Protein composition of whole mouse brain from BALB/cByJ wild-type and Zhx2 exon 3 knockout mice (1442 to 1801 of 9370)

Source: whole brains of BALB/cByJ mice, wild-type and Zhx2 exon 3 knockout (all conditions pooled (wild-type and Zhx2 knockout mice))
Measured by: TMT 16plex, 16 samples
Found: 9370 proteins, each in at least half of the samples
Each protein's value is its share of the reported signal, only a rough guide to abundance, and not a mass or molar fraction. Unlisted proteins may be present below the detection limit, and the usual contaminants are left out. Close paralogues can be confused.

Symbol	Amount (ppm)
Lgi2	150
Gria3	150
Rpl17	150
Me2	150
Gng3	150
Cyb5r1	150
Asrgl1	150
Rps6ka1	150
Tpm4	150
Myo16	150
Gabra1	150
Gatd3	150
Fnbp1	150
Ctnnd1	150
Kif3a	150
Rab11fip2	150
Cyfip1	150
Cpe	140
Rab5c	140
Vps53	140
Dnajb1	140
Chmp1a	140
Ap2s1	140
Brinp1	140
Cntn2	140
Gltp	140
Slc25a1	140
Emc1	140
Eif3e	140
Thumpd1	140
Ptprs	140
Zfyve1	140
Homer3	140
Apmap	140
Adgrl1	140
Cox7a2	140
Snx27	140
Eml2	140
Cryl1	140
Nfs1	140
Epn1	140
Hap1	140
Mrtfb	140
Bcat1	140
Vps33a	140
Acan	140
Cluh	140
Arhgap39	140
Actr1a	140
Smchd1	140
Capns1	140
Ipo9	140
Map2k7	140
Cnr1	140
Sar1a	140
Dgke	140
Ampd2	140
Rap2a	140
Uchl3/Uchl4	140
Chl1	140
Vps52	140
Sh3glb2	140
Pvalb	140
Vwa5a	140
Erlin2	140
Skp1	140
Fech	140
Asah1	140
Arhgap26	140
Csnk2b	140
Strap	140
Trim46	140
Ndufa7	140
Pdp1	140
Ngef	140
Ppp1r12a	140
Adcy2	140
Sbds	140
Plxnb2	140
Gnai1	140
Mapre1	140
Pafah1b2	140
Camkk1	140
Nucb1	140
Rbm14	140
Srp54	140
Cdh2	140
Tomm22	140
Abcd3	140
S100a5	140
Ppp1r1b	140
Acy1	140
Daam2	140
Glrx5	140
Gapvd1	140
Th	140
Stx12	140
Plin3	140
Ak5	140
Ehd1	140
Hnrnph1	140
Thnsl1	140
Sec23ip	140
Aldh1b1	140
Trappc9	140
Abce1	140
Dagla	140
Arhgef12	140
Actr3b	140
Ube4b	140
Ptpra	140
Ubtf	140
Gnb5	140
Kif3b	140
Usp8	140
Nudcd3	140
Hnrnpll	140
Rpl27	140
Mat2b	140
Gpx4	140
Rpl18	140
Pdk2	140
Prodh	140
Mark1	140
Bzw1	140
Cyria	140
Strbp	130
Pip4k2b	130
Efl1	130
Mapk8ip3	130
Hagh	130
Rab11fip5	130
Eif3m	130
Pdap1	130
Slc25a25	130
Braf	130
Ttn	130
Fdxr	130
Xpo5	130
Lrrc47	130
Abhd11	130
Ahi1	130
Snrpd2	130
Sar1b	130
Snx30	130
Cpd	130
Acsf2	130
Strn	130
Psmc4	130
Psma6	130
Vbp1	130
Gstz1	130
Ufl1	130
Rps6ka5	130
Tns1	130
Rpl10a	130
Bles03	130
Stim1	130
Penk	130
Pick1	130
Crat	130
Stmn1	130
Rgs6	130
Ccdc136	130
Rab5b	130
Ass1	130
Arhgap23	130
Syncrip	130
Nmt1	130
Decr1	130
Sh3glb1	130
Pura	130
Katnal1	130
Stub1	130
Skic3	130
G3bp1	130
Eif5a	130
Bckdha	130
Pnn	130
Sh3kbp1	130
Efhd2	130
Tsc2	130
Elmo2	130
Sri	130
Gclc	130
Apoo	130
Ppp1ca	130
Cert1	130
Ctnna1	130
S100b	130
Appl2	130
Sf3a1	130
Mast1	130
Synrg	130
Anln	130
Mfn2	130
Gng2	130
Trappc6b	130
Gnl1	130
Fam120c	130
Psmb2	130
Arpc5	130
Hdgf	130
Atp5pf	130
Nup98	130
Q91V76	130
Get3	130
Slc30a9	130
Jup	130
Kif5a	130
Sec13	130
Csk	130
Raly	130
Rragc	130
Ksr1	130
Mtdh	130
Puf60	130
Scamp5	130
Necab2	130
Cfap418	130
Atp9a	130
Aldh3a2	130
Ndrg3	130
Zc2hc1a	130
Cul4a	130
Clmn	130
Luzp1	130
Edc4	130
Syne2	130
H1-5	130
Elp2	130
Pdcd5	130
Cntfr	130
Uqcrh	130
Flot1	130
Rpl13a	130
Pakap	130
Prmt8	130
Scai	130
Celf2	130
Hsd17b12	130
Fgf12	130
Mapk8	130
Tbc1d9b	130
Chordc1	130
Them4	130
Epb41	130
Tomm40	130
Ephb2	120
Baz1b	120
Atl2	120
Ermn	120
Atp2a3	120
Lyst	120
Sh3gl1	120
Pmpca	120
Sdk2	120
Esyt1	120
Tars3	120
Nav1	120
Rpl31	120
Gria4	120
Spr	120
Plcb3	120
Rimbp2	120
Pnpo	120
Ubfd1	120
Adgrl3	120
Jcad	120
Arhgef9	120
Nwd2	120
Nans	120
Rmdn3	120
Reep5	120
Ppih	120
Apc	120
Smpd3	120
Usp4	120
Eef1b	120
Chgb	120
Aqp4	120
Dynlrb1	120
Hmgcs1	120
Elmo1	120
Bcas3	120
Hcfc1	120
Oat	120
Cpt2	120
Srsf2	120
Rcn2	120
Efr3b	120
Flad1	120
Trim32	120
Dclk2	120
Nlgn2	120
Tacc1	120
Lrrc4b	120
Lypla2	120
Hspa1a	120
Snta1	120
Aacs	120
Arfip2	120
Sorl1	120
Mrps27	120
Celf1	120
Vps8	120
Ppp1r12c	120
Numbl	120
Fgb	120
Fat2	120
Ndufb7	120
Bcar1	120
Pmm1	120
Scn2b	120
Bcl2l13	120
Nasp	120
Nt5c	120
Gabbr2	120
Apeh	120
Fundc2	120
Sort1	120
Stxbp3	120
Scp2	120
Set	120
Sh3bgrl2	120
Ahcyl2	120
Rptor	120
Wdr13	120
Cplx1	120
Smu1	120
Ankfy1	120
Thrap3	120
Cnn3	120
Eif3d	120
Rims2	120
Asap2	120
Nck2	120
Inpp5j	120
Cadm2	120
Echdc1	120
Ech1	120
Elob	120
Acaa1a/Acaa1b	120
Ubap2l	120
Spg7	120
Rmdn1	120
Scrg1	120
Omg	120
Ggct	120
Sema4d	120
Vps11	120
Scfd1	120
Cdk16	120
Gss	120
Dgki	120
Pcyox1	120
Cyld	120
Mccc2	120
Tmem30a	120
Inf2	120